PG 38:5

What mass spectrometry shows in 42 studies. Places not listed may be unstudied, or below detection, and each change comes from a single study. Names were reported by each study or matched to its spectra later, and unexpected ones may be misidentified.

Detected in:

- liver (Mus musculus)	7 studies
- retina (Mus musculus)	3 studies
- sciatic nerve (Mus musculus)	3 studies
- Huh-7 Lok cells (Homo sapiens)	2 studies
- brain (Mus musculus)	2 studies
- kidney (Mus musculus)	2 studies
- skeletal muscle (Mus musculus)	2 studies
- cerebral cortex (Mus musculus)	2 studies
- eggs (Aedes albopictus)	1 study
- blood plasma (Homo sapiens)	1 study
- Huh7 cells (Homo sapiens)	1 study
- subcutaneous adipose tissue (Homo sapiens)	1 study
- GSC 8-11 cells (Homo sapiens)	1 study
- pancreatic cyst fluid (Homo sapiens)	1 study
- skeletal muscle (Homo sapiens)	1 study
- muscle (Homo sapiens)	1 study
- BT-549 cells (Homo sapiens)	1 study
- prostate (Homo sapiens)	1 study
- hepatocytes (Homo sapiens)	1 study
- brain organoids (Homo sapiens)	1 study
- Hep3B cells (Homo sapiens)	1 study
- blood plasma (Mus musculus)	1 study
- dorsal root ganglion (Mus musculus)	1 study
- epididymal adipose tissue (Mus musculus)	1 study
- RAW264.7 cells (Mus musculus)	1 study
- entorhinal cortex (Mus musculus)	1 study
- primary visual cortex (Mus musculus)	1 study
- cerebellum (Mus musculus)	1 study
- hippocampus (Mus musculus)	1 study
- hypothalamus (Mus musculus)	1 study
- medulla (Mus musculus)	1 study
- midbrain (Mus musculus)	1 study
- olfactory bulb (Mus musculus)	1 study
- pons (Mus musculus)	1 study
- thalamus (Mus musculus)	1 study
- basal ganglia (Mus musculus)	1 study
- CH12 cells (Mus musculus)	1 study
- Neuro2A cells (Mus musculus)	1 study
- heart (Mus musculus)	1 study
- liver tumor (Mus musculus)	1 study
- distal colon (Rattus norvegicus)	1 study
- colon (Rattus norvegicus)	1 study
- intestinal neoplasm (Rattus norvegicus)	1 study
- lung (Rattus norvegicus)	1 study

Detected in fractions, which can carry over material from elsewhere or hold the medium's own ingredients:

- corpus luteum, lipid droplets (Bos taurus)	1 study
- RAW264.7 cells, dense microsomes (Mus musculus)	1 study
- RAW264.7 cells, mitochondria (Mus musculus)	1 study
- RAW264.7 cells, nucleus (Mus musculus)	1 study
- RAW264.7 cells, plasma membrane (Mus musculus)	1 study
- gastrocnemius muscle, mitochondria (Rattus norvegicus)	1 study

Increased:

- high cholesterol/high fat diet vs normal diet, both Ldlr knockout, in thioglycollate-elicited peritoneal macrophages of male mice: 1.7x (n=9)
- Ldlr knockout vs wild type, both on high cholesterol/high fat diet, in thioglycollate-elicited peritoneal macrophages of male mice: 3x (n=9)
- mdx/mTR vs wild type, in tibialis anterior muscle of mice: 1.7x (n=6)
- aged (112 weeks) vs young (8 weeks), in femoral muscle of male C57BL/6J mice: 1.8x (n=5)

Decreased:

- PTEN and TP53 knockout vs wild type, both 1 month old, in human iPSC-derived brain organoids: 1.8x (n=5)
- ACSL1 siRNA vs non-targeting siRNA, both with vehicle, in human BT-549 breast cancer cells: 1.5x (n=3)
- fish oil vs control, in colon of rats: 3.9x (n=3)
- fish oil vs no fish oil, both with AOM, in colon of rats: 2.7x (n=3)
- fish oil vs no fish oil, without tumor, in distal colon of rats: 2.7x (n=3)
- fish oil vs no fish oil, with tumor, in distal colon of rats: 4.2x (n=3)
- high-fat diet vs control diet after lactation, control diet from mother and during lactation, in liver of adult male C57BL/6JRcc mice: 4x (n=3)
- 10 days after rotator cuff tear vs before tear, in left supraspinatus muscle of rats: 2.2x (n=5)

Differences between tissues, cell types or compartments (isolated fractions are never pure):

- cerebellum vs cerebral cortex, in brain regions of 92-week-old wild-type C57BL/6N mice: 1.7x lower (n=16)